**Phosphoenolpyruvate carboxykinase knockout versus parental procyclic Trypanosoma brucei: whole-cell proteome**

Phosphoenolpyruvate carboxykinase (PEPCK) converts phosphoenolpyruvate to oxaloacetate inside the glycosome of procyclic Trypanosoma brucei, regenerating ATP. This is the entry point of the succinate-producing branch of glucose metabolism. Both PEPCK alleles were deleted, and whole-cell proteomes were compared with the parental line.

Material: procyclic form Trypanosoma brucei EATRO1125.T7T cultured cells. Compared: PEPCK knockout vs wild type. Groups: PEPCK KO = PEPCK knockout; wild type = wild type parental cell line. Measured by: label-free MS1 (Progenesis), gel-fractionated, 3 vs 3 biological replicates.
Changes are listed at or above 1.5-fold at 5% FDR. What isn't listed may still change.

Of 2749 proteins tested, 2 were higher and 3 lower in “PEPCK KO” than in “wild type”.

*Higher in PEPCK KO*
id,protein_name,factor,q
Tb927.4.4730:mRNA-p1,"amino acid transporter, putative",6.3-fold,0.05
Tb927.10.13430:mRNA-p1,"citrate synthase, putative",4.9-fold,0.01

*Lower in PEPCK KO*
gene_or_accession,protein_name,factor,q
Tb927.2.4210:mRNA-p1,Phosphoenolpyruvate carboxykinase,42-fold,0.0002
Tb927.9.4200:mRNA-p1,fatty acyl CoA synthetase 2,8.7-fold,0.009
Tb927.11.7290:mRNA-p1,"pantothenate kinase subunit, putative",4.5-fold,0.02

PEPCK drops to a trace. A putative citrate synthase and an amino acid transporter rise, while fatty acyl CoA synthetase 2 and a pantothenate kinase subunit fall. The falls in fatty acyl CoA synthetase 2 and the pantothenate kinase subunit are also seen in the other PEPCK-deficient lines, and the transporter rise recurs in the PPDK/PEPCK/GPDH-RNAi line. This supports a link to PEPCK loss rather than to one culture.